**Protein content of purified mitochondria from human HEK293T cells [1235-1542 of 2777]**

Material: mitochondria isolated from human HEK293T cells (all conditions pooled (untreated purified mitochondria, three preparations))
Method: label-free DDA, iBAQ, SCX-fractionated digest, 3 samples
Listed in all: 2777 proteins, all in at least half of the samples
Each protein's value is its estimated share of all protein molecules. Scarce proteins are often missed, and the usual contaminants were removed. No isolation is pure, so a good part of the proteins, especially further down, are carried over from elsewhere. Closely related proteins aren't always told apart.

PTPN1 [P18031] [60 ppm, annotated in: endoplasmic reticulum]
PSMA2 [P25787] [60 ppm, annotated in: cytoplasm and nucleus]
SSR1 [P43307] [60 ppm, annotated in: endoplasmic reticulum]
SUB1 [P53999] [60 ppm, annotated in: nucleus]
PLBD2 [Q8NHP8] [59 ppm, annotated in: lysosome]
TMEM223 [A0PJW6] [59 ppm, annotated in: mitochondrion]
ZYX [Q15942] [59 ppm, annotated in: cytoplasm and cytoskeleton]
IARS1 [P41252] [59 ppm, annotated in: cytoplasm and cytosol]
ALKBH1 [Q13686] [59 ppm, annotated in: nucleus and mitochondrion]
DYNLRB1 [Q9NP97] [59 ppm, annotated in: cytoplasm and cytoskeleton]
PFDN4 [Q9NQP4] [59 ppm, detected in 2 of 3, annotated in: nucleus and cytoplasm]
OVCA2 [Q8WZ82] [59 ppm]
ABCE1 [P61221] [58 ppm, annotated in: cytoplasm and mitochondrion]
PTBP1 [P26599] [58 ppm, annotated in: nucleus]
RTCB [Q9Y3I0] [57 ppm, annotated in: nucleus and cytoplasm]
SPR [P35270] [57 ppm, annotated in: cytoplasm]
PSMD4 [P55036] [57 ppm]
MMP24OS [A0A0U1RRL7] [57 ppm, detected in 2 of 3]
PSMC5 [P62195] [57 ppm, annotated in: cytoplasm and nucleus]
PFDN6 [O15212] [57 ppm]
SPG7 [Q9UQ90] [56 ppm, annotated in: mitochondrion]
ASAH1 [Q13510] [56 ppm, annotated in: lysosome and secreted]
EIF3D [O15371] [56 ppm, annotated in: cytoplasm]
NPC1 [O15118] [56 ppm, annotated in: late endosome membrane and lysosome]
SLC25A19 [Q9HC21] [56 ppm, annotated in: mitochondrion]
NAA50 [Q9GZZ1] [56 ppm, annotated in: cytoplasm and nucleus]
GSPT1 [P15170] [55 ppm]
UBE2I [P63279] [55 ppm, detected in 2 of 3, annotated in: nucleus and cytoplasm]
ERH [P84090] [55 ppm, detected in 2 of 3, annotated in: nucleus]
SARS1 [P49591] [55 ppm, annotated in: cytoplasm and nucleus]
MCTS1 [Q9ULC4] [55 ppm, annotated in: cytoplasm]
COPS7B [Q9H9Q2] [55 ppm, detected in 2 of 3, annotated in: cytoplasm and nucleus]
CREG1 [O75629] [54 ppm, detected in 2 of 3, annotated in: secreted]
MTX3 [Q5HYI7] [54 ppm, annotated in: mitochondrion]
CCDC47 [Q96A33] [54 ppm, annotated in: endoplasmic reticulum and rough endoplasmic reticulum membrane]
RBM8A [Q9Y5S9] [54 ppm, detected in 2 of 3, annotated in: nucleus and cytoplasm]
OGDHL [Q9ULD0] [54 ppm, annotated in: mitochondrion]
ARPC5 [O15511] [54 ppm, annotated in: cytoplasm and cytoskeleton]
SLC35F6 [Q8N357] [54 ppm, annotated in: mitochondrion and lysosome]
ACSS1 [Q9NUB1] [54 ppm, annotated in: mitochondrion]
MYO1B [O43795] [54 ppm]
SUOX [P51687] [54 ppm, annotated in: mitochondrion]
NAA10 [P41227] [54 ppm, annotated in: cytoplasm and nucleus]
SIRT5 [Q9NXA8] [53 ppm, annotated in: mitochondrion and cytoplasm]
ADPRS [Q9NX46] [53 ppm, annotated in: nucleus and cytoplasm]
RHOG [P84095] [53 ppm, annotated in: cell membrane]
PFDN5 [Q99471] [53 ppm, annotated in: nucleus and cytoplasm]
TDRKH [Q9Y2W6] [53 ppm, annotated in: cytoplasm and mitochondrion]
RSAD1 [Q9HA92] [53 ppm, annotated in: mitochondrion]
IFI30 [P13284] [53 ppm, annotated in: secreted and lysosome]
MYDGF [Q969H8] [53 ppm, annotated in: secreted and endoplasmic reticulum]
PSMB4 [P28070] [53 ppm, annotated in: cytoplasm and nucleus]
GSTO1 [P78417] [53 ppm, annotated in: cytoplasm and cytosol]
PARL [Q9H300] [52 ppm, annotated in: mitochondrion and nucleus]
NDRG1 [Q92597] [52 ppm, annotated in: cytoplasm and cytosol]
NME3 [Q13232] [52 ppm, annotated in: mitochondrion and cytoplasm]
UBQLN1 [Q9UMX0] [52 ppm, detected in 2 of 3, annotated in: cytoplasm and nucleus]
ARPC4 [P59998] [52 ppm, annotated in: cytoplasm and cytoskeleton]
SEPTIN6 [Q14141] [52 ppm, annotated in: cytoplasm and cytoskeleton]
TMEM109 [Q9BVC6] [52 ppm, detected in 2 of 3, annotated in: nucleus and endoplasmic reticulum]
DYNLT1 [P63172] [52 ppm, detected in 2 of 3, annotated in: Golgi and cytoplasm]
ACAT2 [Q9BWD1] [52 ppm, annotated in: cytoplasm and cytosol]
TECR [Q9NZ01] [52 ppm, annotated in: endoplasmic reticulum]
CLTB [P09497] [51 ppm, annotated in: cytoplasmic vesicle membrane and membrane]
GNA11 [P29992] [51 ppm, annotated in: cell membrane and cytoplasm]
SEC22B [O75396] [51 ppm, annotated in: endoplasmic reticulum and Golgi]
RAB9A [P51151] [51 ppm, annotated in: cell membrane and endoplasmic reticulum]
SRI [P30626] [51 ppm, annotated in: cytoplasm and sarcoplasmic reticulum membrane]
PLPBP [O94903] [51 ppm]
DNAJA2 [O60884] [51 ppm, annotated in: membrane]
UNG [P13051] [51 ppm, annotated in: mitochondrion and nucleus]
CSNK2A1/CSNK2A3 [P68400] [51 ppm, annotated in: nucleus]
OPA3 [Q9H6K4] [51 ppm, annotated in: mitochondrion]
SMIM26 [A0A096LP01] [51 ppm, detected in 2 of 3, annotated in: mitochondrion]
SNX2 [O60749] [50 ppm, annotated in: early endosome membrane and cell projection]
HNRNPM [P52272] [50 ppm, annotated in: nucleus and nucleolus]
PGD [P52209] [50 ppm, annotated in: cytoplasm]
RDH11 [Q8TC12] [50 ppm, annotated in: endoplasmic reticulum]
RBBP7 [Q16576] [50 ppm, annotated in: nucleus]
EIF3L [Q9Y262] [50 ppm, annotated in: cytoplasm]
SLC38A2 [Q96QD8] [50 ppm, annotated in: cell membrane]
UBE2V2 [Q15819] [50 ppm, detected in 2 of 3]
SNAP29 [O95721] [49 ppm, annotated in: cytoplasm and Golgi]
SSB [P05455] [49 ppm, annotated in: nucleus]
DENR [O43583] [49 ppm, annotated in: cytoplasm]
RAB21 [Q9UL25] [49 ppm, annotated in: endoplasmic reticulum and Golgi]
CHMP4B [Q9H444] [49 ppm, annotated in: cytoplasm and cytosol]
ADSS2 [P30520] [49 ppm, annotated in: cytoplasm and mitochondrion]
DNAJC5 [Q9H3Z4] [49 ppm, detected in 2 of 3, annotated in: cytoplasm and cytosol]
STOM [P27105] [49 ppm, annotated in: cell membrane and cytoplasm]
DYNC1I2 [Q13409] [49 ppm, annotated in: cytoplasm and cytoskeleton]
HMOX2 [P30519] [49 ppm, annotated in: microsome membrane and endoplasmic reticulum]
CD9 [P21926] [48 ppm, detected in 2 of 3, annotated in: cell membrane and membrane]
ALDH1L1 [O75891] [48 ppm, annotated in: cytoplasm and cytosol]
RPIA [P49247] [48 ppm]
MTNAP1 [Q9BSJ5] [48 ppm, annotated in: mitochondrion]
RDH14 [Q9HBH5] [48 ppm]
GNG10/DNAJC25 [P50151] [48 ppm, detected in 2 of 3, annotated in: cell membrane]
PFDN2 [Q9UHV9] [48 ppm, detected in 2 of 3, annotated in: nucleus and cytoplasm]
LASP1 [Q14847] [48 ppm, annotated in: cytoplasm and cell cortex]
MARS1 [P56192] [48 ppm, annotated in: cytoplasm and cytosol]
CD276 [Q5ZPR3] [48 ppm, annotated in: membrane]
PSMD3 [O43242] [48 ppm]
AP1B1 [Q10567] [47 ppm, annotated in: Golgi and cytoplasmic vesicle]
ARPC1A [Q92747] [47 ppm, annotated in: cytoplasm and cytoskeleton]
FERMT2 [Q96AC1] [47 ppm, annotated in: cytoplasm and cell cortex]
EIF3A [Q14152] [47 ppm, annotated in: cytoplasm]
TRMT61B [Q9BVS5] [47 ppm, annotated in: mitochondrion]
PSMC6 [P62333] [47 ppm, annotated in: cytoplasm and nucleus]
DCTPP1 [Q9H773] [47 ppm, detected in 2 of 3, annotated in: mitochondrion and nucleus]
PSMD13 [Q9UNM6] [47 ppm]
PDSS2 [Q86YH6] [47 ppm, annotated in: mitochondrion]
PTRH1 [Q86Y79] [47 ppm]
CTSH [P09668] [46 ppm, annotated in: lysosome]
MTDH [Q86UE4] [46 ppm, annotated in: endoplasmic reticulum and nucleus]
EIF3B [P55884] [46 ppm, annotated in: cytoplasm and stress granule]
NAPA [P54920] [46 ppm, annotated in: cell membrane]
SERPINH1 [P50454] [46 ppm, annotated in: endoplasmic reticulum]
AGPS [O00116] [46 ppm, annotated in: peroxisome]
MTO1 [Q9Y2Z2] [46 ppm, annotated in: mitochondrion]
DDX19A [Q9NUU7] [46 ppm, detected in 2 of 3, annotated in: cytoplasm and nucleus]
MRM2 [Q9UI43] [46 ppm, annotated in: mitochondrion]
EPB41 [P11171] [45 ppm, annotated in: cytoplasm and cytoskeleton]
GLIPR2 [Q9H4G4] [45 ppm, detected in 2 of 3, annotated in: Golgi]
JUP [P14923] [45 ppm, annotated in: cell junction and adherens junction]
GLRX3 [O76003] [45 ppm, detected in 2 of 3, annotated in: cytoplasm and cytosol]
MCUB [Q9NWR8] [45 ppm, annotated in: mitochondrion]
NONO [Q15233] [45 ppm, annotated in: nucleus and nucleolus]
GOT1 [P17174] [45 ppm, annotated in: cytoplasm]
DNAJB11 [Q9UBS4] [45 ppm, annotated in: endoplasmic reticulum]
DDX39B [Q13838] [44 ppm, annotated in: nucleus and cytoplasm]
ACP6 [Q9NPH0] [44 ppm, annotated in: mitochondrion]
ATP2B1 [P20020] [44 ppm, annotated in: cell membrane and basolateral cell membrane]
SLC25A25 [Q6KCM7] [44 ppm, annotated in: mitochondrion]
TMED9 [Q9BVK6] [44 ppm, annotated in: endoplasmic reticulum and Golgi]
AP2B1 [P63010] [44 ppm, annotated in: cell membrane and membrane]
SAR1A [Q9NR31] [44 ppm, annotated in: endoplasmic reticulum and Golgi]
SEC63 [Q9UGP8] [44 ppm, annotated in: endoplasmic reticulum]
SGTA [O43765] [44 ppm, annotated in: cytoplasm and nucleus]
PAFAH1B1 [P43034] [44 ppm, annotated in: cytoplasm and cytoskeleton]
AP2M1 [Q96CW1] [44 ppm, annotated in: cell membrane and membrane]
COX18 [Q8N8Q8] [44 ppm, annotated in: mitochondrion]
EIF4G1 [Q04637] [44 ppm, annotated in: cytoplasm and nucleus]
UBAP2L [Q14157] [44 ppm, annotated in: nucleus and chromosome]
PAWR [Q96IZ0] [44 ppm, annotated in: cytoplasm and nucleus]
COPZ1 [P61923] [43 ppm, detected in 2 of 3, annotated in: cytoplasm and Golgi]
OLA1 [Q9NTK5] [43 ppm, annotated in: cytoplasm and nucleus]
AGPAT5 [Q9NUQ2] [43 ppm, annotated in: endoplasmic reticulum and nucleus]
PSMC4 [P43686] [43 ppm, annotated in: cytoplasm and nucleus]
TMEM33 [P57088] [43 ppm, annotated in: endoplasmic reticulum and melanosome]
RAB8A [P61006] [43 ppm, detected in 2 of 3, annotated in: cell membrane and Golgi]
DPYSL5 [Q9BPU6] [43 ppm, detected in 2 of 3, annotated in: cytoplasm]
XRCC5 [P13010] [42 ppm, annotated in: nucleus and nucleolus]
TUBA1C [Q9BQE3] [42 ppm, annotated in: cytoplasm and cytoskeleton]
PSMD6 [Q15008] [42 ppm]
NUCKS1 [Q9H1E3] [42 ppm, annotated in: nucleus and chromosome]
MFN2 [O95140] [42 ppm, annotated in: mitochondrion]
GIPC1 [O14908] [42 ppm, detected in 2 of 3, annotated in: cytoplasm and membrane]
TRMT11 [Q7Z4G4] [42 ppm, annotated in: cytoplasm]
S100A13 [Q99584] [42 ppm, detected in 2 of 3, annotated in: cytoplasm and secreted]
ARF4 [P18085] [42 ppm, annotated in: Golgi and membrane]
ABCB8 [Q9NUT2] [42 ppm, annotated in: mitochondrion]
TUBB6 [Q9BUF5] [41 ppm, detected in 2 of 3, annotated in: cytoplasm and cytoskeleton]
ATP6V1F [Q16864] [41 ppm, detected in 2 of 3, annotated in: cytoplasmic vesicle and secretory vesicle]
SDHAF2 [Q9NX18] [41 ppm, annotated in: mitochondrion]
CDK1 [P06493] [41 ppm, annotated in: nucleus and cytoplasm]
TMOD3 [Q9NYL9] [41 ppm, annotated in: cytoplasm and cytoskeleton]
PALS2 [Q9NZW5] [41 ppm, annotated in: membrane]
ARPC3 [O15145] [41 ppm, annotated in: cytoplasm and cytoskeleton]
AP2S1 [P53680] [41 ppm, detected in 2 of 3, annotated in: cell membrane and membrane]
TUBB4A [P04350] [41 ppm, detected in 2 of 3, annotated in: cytoplasm and cytoskeleton]
PSME3 [P61289] [41 ppm, annotated in: nucleus and cytoplasm]
STXBP3 [O00186] [41 ppm, annotated in: cytoplasm and cytosol]
PTCD2 [Q8WV60] [41 ppm, annotated in: mitochondrion]
SRP14 [P37108] [41 ppm, annotated in: cytoplasm]
MYO1C [O00159] [41 ppm, annotated in: cytoplasm and nucleus]
NASP [P49321] [41 ppm, annotated in: cytoplasm and nucleus]
BRK1 [Q8WUW1] [41 ppm, annotated in: cytoplasm and cytoskeleton]
FAM210B [Q96KR6] [41 ppm, detected in 2 of 3, annotated in: mitochondrion]
PCYOX1 [Q9UHG3] [41 ppm, annotated in: lysosome]
ATP6V1H [Q9UI12] [40 ppm, annotated in: cytoplasmic vesicle and clathrin-coated vesicle membrane]
HYPK [Q9NX55] [40 ppm, detected in 2 of 3, annotated in: nucleus and cytoplasm]
PSMC2 [P35998] [40 ppm, annotated in: cytoplasm]
DNAJC7 [Q99615] [40 ppm, annotated in: cytoplasm and nucleus]
EIF3K [Q9UBQ5] [40 ppm, annotated in: nucleus and cytoplasm]
LSM2 [Q9Y333] [40 ppm, annotated in: nucleus]
MLEC [Q14165] [40 ppm, annotated in: endoplasmic reticulum]
THG1L [Q9NWX6] [40 ppm, annotated in: cytoplasm and mitochondrion]
MESD [Q14696] [40 ppm, annotated in: endoplasmic reticulum]
DDAH1 [O94760] [40 ppm]
DYNC1H1 [Q14204] [40 ppm, annotated in: cytoplasm and cytoskeleton]
NIF3L1 [Q9GZT8] [40 ppm, annotated in: cytoplasm and nucleus]
CAB39 [Q9Y376] [40 ppm, annotated in: cytoplasm]
HINT3 [Q9NQE9] [40 ppm, annotated in: cytoplasm and nucleus]
ZMPSTE24 [O75844] [39 ppm, annotated in: endoplasmic reticulum and nucleus]
PPTC7 [Q8NI37] [39 ppm, annotated in: mitochondrion]
FASTKD1 [Q53R41] [39 ppm, annotated in: mitochondrion]
TTLL12 [Q14166] [39 ppm, annotated in: cytoplasm and midbody]
ADSL [P30566] [39 ppm]
GLOD4 [Q9HC38] [39 ppm, annotated in: mitochondrion]
TALDO1 [P37837] [39 ppm, annotated in: nucleus and cytoplasm]
EIF1 [P41567] [39 ppm, annotated in: cytoplasm]
D2HGDH [Q8N465] [39 ppm, annotated in: mitochondrion]
SCAMP2 [O15127] [39 ppm, annotated in: Golgi and recycling endosome membrane]
MT-ND4 [P03905] [39 ppm, annotated in: mitochondrion]
TUBB2A/TUBB2B [Q13885] [39 ppm, detected in 2 of 3, annotated in: cytoplasm and cytoskeleton]
CAPNS1 [P04632] [39 ppm, annotated in: cytoplasm and cell membrane]
EIF3J [O75822] [39 ppm, annotated in: cytoplasm]
NIT1 [Q86X76] [39 ppm, annotated in: mitochondrion and cytoplasm]
CAPN7 [Q9Y6W3] [38 ppm, detected in 2 of 3, annotated in: nucleus]
SLC25A30 [Q5SVS4] [38 ppm, annotated in: mitochondrion]
SLC38A9 [Q8NBW4] [38 ppm, detected in 2 of 3, annotated in: lysosome and late endosome membrane]
MAT2A [P31153] [38 ppm]
SLC25A40 [Q8TBP6] [38 ppm, annotated in: mitochondrion]
CSDE1 [O75534] [38 ppm, annotated in: cytoplasm and stress granule]
GNB4 [Q9HAV0] [38 ppm]
DGLUCY [Q7Z3D6] [38 ppm, annotated in: mitochondrion]
PRMT1 [Q99873] [38 ppm, annotated in: nucleus and nucleoplasm]
EIF4E [P06730] [38 ppm, annotated in: cytoplasm and p-body]
SYPL1 [Q16563] [38 ppm, detected in 2 of 3, annotated in: cytoplasmic vesicle membrane and melanosome]
CADM1 [Q9BY67] [38 ppm, annotated in: cell membrane and synapse]
NUDT8 [Q8WV74] [37 ppm, annotated in: mitochondrion]
NT5C3A [Q9H0P0] [37 ppm, annotated in: cytoplasm and endoplasmic reticulum]
CRKL [P46109] [37 ppm]
PPT2 [Q9UMR5] [37 ppm, annotated in: lysosome]
PDSS1 [Q5T2R2] [37 ppm, annotated in: mitochondrion]
ANXA7 [P20073] [37 ppm, detected in 2 of 3]
TWNK [Q96RR1] [37 ppm, annotated in: mitochondrion]
RAB13 [P51153] [37 ppm, annotated in: cell membrane and cytoplasmic vesicle membrane]
PPP5C [P53041] [37 ppm, annotated in: nucleus and cytoplasm]
LTA4H [P09960] [37 ppm, annotated in: cytoplasm]
EEF1A2 [Q05639] [37 ppm, detected in 2 of 3, annotated in: endoplasmic reticulum]
GNA13 [Q14344] [37 ppm, annotated in: cell membrane and melanosome]
EIF5 [P55010] [37 ppm, annotated in: cytoplasm]
RNH1 [P13489] [36 ppm, annotated in: cytoplasm and nucleus]
TBC1D10B [Q4KMP7] [36 ppm, annotated in: cytoplasm and cell membrane]
RAB1A [P62820] [36 ppm, detected in 2 of 3, annotated in: Golgi and endoplasmic reticulum]
MXRA7 [P84157] [36 ppm, annotated in: membrane]
ATP6V0A1 [Q93050] [36 ppm, annotated in: cytoplasmic vesicle and clathrin-coated vesicle membrane]
SH3GL1 [Q99961] [36 ppm, annotated in: cytoplasm and early endosome membrane]
CBS [P35520] [36 ppm, annotated in: cytoplasm and nucleus]
SRM [P19623] [36 ppm]
PSMB6 [P28072] [35 ppm, detected in 2 of 3, annotated in: cytoplasm and nucleus]
EIF3C/EIF3CL [Q99613] [35 ppm, annotated in: cytoplasm]
RAB5B [P61020] [35 ppm, annotated in: cell membrane and early endosome membrane]
MTFP1 [Q9UDX5] [35 ppm, annotated in: mitochondrion]
NSDHL [Q15738] [35 ppm, annotated in: endoplasmic reticulum and lipid droplet]
FARS2 [O95363] [35 ppm, annotated in: mitochondrion]
TXNDC12 [O95881] [35 ppm, annotated in: endoplasmic reticulum]
STX3 [Q13277] [35 ppm, detected in 2 of 3, annotated in: apical cell membrane and nucleus]
CDH2 [P19022] [35 ppm, annotated in: cell membrane and sarcolemma]
TRIM28 [Q13263] [35 ppm, annotated in: nucleus]
PSMD7 [P51665] [35 ppm]
PACSIN2 [Q9UNF0] [34 ppm, annotated in: cytoplasm and cytoskeleton]
ATP6V1D [Q9Y5K8] [34 ppm, annotated in: membrane and cytoplasmic vesicle]
ALCAM [Q13740] [34 ppm, annotated in: cell membrane and cell projection]
EFHD2 [Q96C19] [34 ppm, detected in 2 of 3, annotated in: membrane raft]
DDX1 [Q92499] [34 ppm, annotated in: nucleus and cytoplasm]
CCDC124 [Q96CT7] [34 ppm, detected in 2 of 3, annotated in: cytoplasm and cytoskeleton]
ELMOD2 [Q8IZ81] [34 ppm]
AP2A2 [O94973] [34 ppm, annotated in: cell membrane and membrane]
PSMB2 [P49721] [34 ppm, detected in 2 of 3, annotated in: cytoplasm and nucleus]
HNRNPU [Q00839] [34 ppm, annotated in: nucleus and chromosome]
ABCB6 [Q9NP58] [34 ppm, annotated in: cell membrane and mitochondrion]
REEP5 [Q00765] [34 ppm, annotated in: endoplasmic reticulum and sarcoplasmic reticulum membrane]
TBCB [Q99426] [34 ppm, annotated in: cytoplasm and cytoskeleton]
PPIL1 [Q9Y3C6] [34 ppm, detected in 2 of 3, annotated in: nucleus]
PSMD12 [O00232] [34 ppm]
PSMD1 [Q99460] [34 ppm]
TMLHE [Q9NVH6] [34 ppm, annotated in: mitochondrion]
NARS1 [O43776] [34 ppm, annotated in: cytoplasm]
RRM1 [P23921] [34 ppm, annotated in: cytoplasm]
VAMP2 [P63027] [33 ppm, detected in 2 of 3, annotated in: cytoplasmic vesicle and secretory vesicle]
YES1 [P07947] [33 ppm, annotated in: cell membrane and cytoplasm]
GDI1 [P31150] [33 ppm, annotated in: cytoplasm and Golgi]
PICALM [Q13492] [33 ppm, annotated in: cell membrane and membrane]
LARS1 [Q9P2J5] [33 ppm, annotated in: cytoplasm]
GRB2 [P62993] [33 ppm, annotated in: nucleus and cytoplasm]
MYO6 [Q9UM54] [33 ppm, annotated in: Golgi and nucleus]
CPT1A [P50416] [33 ppm, annotated in: mitochondrion]
EIF3E [P60228] [33 ppm, annotated in: cytoplasm and nucleus]
EPHX1 [P07099] [33 ppm, annotated in: microsome membrane and endoplasmic reticulum]
EIF3M [Q7L2H7] [33 ppm, annotated in: cytoplasm]
SCP2 [P22307] [33 ppm, annotated in: peroxisome and cytoplasm]
ADRM1 [Q16186] [33 ppm, annotated in: cytoplasm and nucleus]
VPS35 [Q96QK1] [33 ppm, annotated in: cytoplasm and membrane]
NAGLU [P54802] [33 ppm, annotated in: lysosome]
PFAS [O15067] [33 ppm, annotated in: cytoplasm]
CAD [P27708] [33 ppm, annotated in: cytoplasm and nucleus]
BPNT1 [O95861] [33 ppm]
EIF6 [P56537] [32 ppm, annotated in: cytoplasm and nucleus]
COPS6 [Q7L5N1] [32 ppm, detected in 2 of 3, annotated in: nucleus and cytoplasm]
TRMT2B [Q96GJ1] [32 ppm, annotated in: mitochondrion]
IFT25 [Q9Y547] [32 ppm, detected in 2 of 3, annotated in: cell projection and cilium]
PSMD10 [O75832] [32 ppm, detected in 2 of 3, annotated in: cytoplasm and nucleus]
PKN2 [Q16513] [32 ppm, annotated in: cytoplasm and nucleus]
KIF5B [P33176] [32 ppm, annotated in: cytoplasm and cytoskeleton]
SCAMP1 [O15126] [32 ppm, annotated in: Golgi and recycling endosome membrane]
AIMP2 [Q13155] [32 ppm, annotated in: cytoplasm and cytosol]
LMAN1 [P49257] [32 ppm, detected in 2 of 3, annotated in: endoplasmic reticulum and Golgi]
HNRNPA3 [P51991] [31 ppm, detected in 2 of 3, annotated in: nucleus]
ADD1 [P35611] [31 ppm, annotated in: cytoplasm and cytoskeleton]
G3BP2 [Q9UN86] [31 ppm, detected in 2 of 3, annotated in: cytoplasm and stress granule]
MTFMT [Q96DP5] [31 ppm, annotated in: mitochondrion]
DDX6 [P26196] [31 ppm, annotated in: cytoplasm and p-body]
DHFR [P00374] [31 ppm, annotated in: mitochondrion and cytoplasm]
VAMP8 [Q9BV40] [31 ppm, detected in 2 of 3, annotated in: lysosome and early endosome membrane]
TUBA1A [Q71U36] [31 ppm, detected in 2 of 3, annotated in: cytoplasm and cytoskeleton]